TCDM_06281, Uncharacterized protein, Trypanosoma cruzi

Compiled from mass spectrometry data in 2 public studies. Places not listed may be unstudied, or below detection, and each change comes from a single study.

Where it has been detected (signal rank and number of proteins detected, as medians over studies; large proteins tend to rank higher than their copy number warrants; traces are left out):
  cultured cells — rank 1600 of 3500 (2 studies, 1400 to 1800)
  cultured cells (Trypanosoma cruzi with Rattus norvegicus) — rank 1800 of 3100 (1 study)

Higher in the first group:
  metacyclic trypomastigotes vs epimastigotes [Trypanosoma cruzi Sylvio X10 metacyclic trypomastigotes purified from culture vs Trypanosoma cruzi Sylvio X10 epimastigotes from axenic culture]: 3.6-fold (n=4)
  cell-derived trypomastigotes vs epimastigotes [Trypanosoma cruzi Sylvio X10 cell culture-derived trypomastigotes from infected H9-C2 cardiomyocyte cultures vs Trypanosoma cruzi Sylvio X10 epimastigotes from axenic culture]: 2.8-fold (n=4)